# VIT_06s0004g05430, Tropinone reductase-like, chloroplastic in Vitis vinifera

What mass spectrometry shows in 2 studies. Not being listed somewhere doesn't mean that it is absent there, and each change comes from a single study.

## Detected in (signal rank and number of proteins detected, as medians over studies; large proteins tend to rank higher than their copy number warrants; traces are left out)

• berry mesocarp	#700 of 1400 (1 study)
• leaf (Vitis vinifera with Grapevine red blotch virus)	#1100 of 3000 (1 study)
• leaf	#1200 of 2900 (1 study)
• leaf petiole (Vitis vinifera with Grapevine red blotch virus)	#1900 of 4000 (1 study)
• leaf petiole	#2200 of 3900 (1 study)

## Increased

• veraison vs pre-veraison — berry mesocarp of Niagara Rosada grapevine — 2.6× (n=3)
• post-veraison vs pre-veraison — berry mesocarp of Niagara Rosada grapevine — 2.9× (n=3)